## cobB – NAD-dependent protein deacylase, Helicobacter pylori

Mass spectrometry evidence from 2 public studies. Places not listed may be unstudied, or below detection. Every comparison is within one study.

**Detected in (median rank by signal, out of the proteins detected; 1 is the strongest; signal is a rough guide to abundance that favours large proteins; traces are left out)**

cultured cells; rank 940 of 1900 (2 studies, 770 to 1100)

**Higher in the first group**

trypsin shaving vs no trypsin, 10 min, unfixed cells, in shaving supernatant of live Helicobacter pylori strain J99 cells: 1.8x (n=4)
trypsin shaving vs no trypsin, 30 min, PFA-fixed cells, in shaving supernatant of live Helicobacter pylori strain J99 cells: 2.5x (n=4)